Mus musculus Lymphocyte antigen 96 (Ly96)

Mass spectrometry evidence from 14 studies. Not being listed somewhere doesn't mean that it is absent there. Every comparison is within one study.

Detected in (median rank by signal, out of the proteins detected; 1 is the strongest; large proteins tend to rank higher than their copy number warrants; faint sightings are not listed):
splenic red pulp macrophages	no. 3200 of 6400 (1 study)
liver-recruited macrophages	no. 3000 of 4600 (1 study)
pancreatic cancer cells	no. 4600 of 7100 (1 study)
embryonic fibroblasts	no. 5000 of 7900 (2 studies, 4800 to 5300)
pancreatic islets	no. 4900 of 7200 (2 studies, 4000 to 5800)
MIN6 cells	no. 5600 of 8300 (1 study)

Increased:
EpCAM+ colonic epithelial cells sorted from distal colon of C57BL/6 mice | wild-type C. rodentium-attached cells (6 dpi) vs uninfected | 1.8-fold (n=3)
EpCAM+ colonic epithelial cells sorted from distal colon of C57BL/6 mice | CRM12 C. rodentium-attached cells (6 dpi) vs uninfected | 1.8-fold (n=3)
pancreas of mice | cerulein-induced acute pancreatitis vs sham | quantified only in AP (n=6)

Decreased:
secreted proteins in concentrated culture supernatant of mouse 9091 pancreatic cancer cells | trametinib plus nintedanib (3 days) vs untreated | 3.9-fold (n=3)
secreted proteins in concentrated culture supernatant of mouse 9091 pancreatic cancer cells | trametinib plus nintedanib (7 days) vs untreated | 3.6-fold (n=3)
bone marrow-derived macrophages differentiated in vitro with M-CSF from C57BL/6J mice | LPS (10 ng/ml, 24 h) vs untreated | 1.6-fold (n=4)
immortalized adult-derived mouse microglial (IMG) cells | LPS (24 h) vs untreated, in wild type cells | 1.7-fold (n=3)
conditioned medium of cultured pancreatic cancer cells derived from KPCP mouse tumors | BB94 vs DMSO | 1.6-fold (n=3)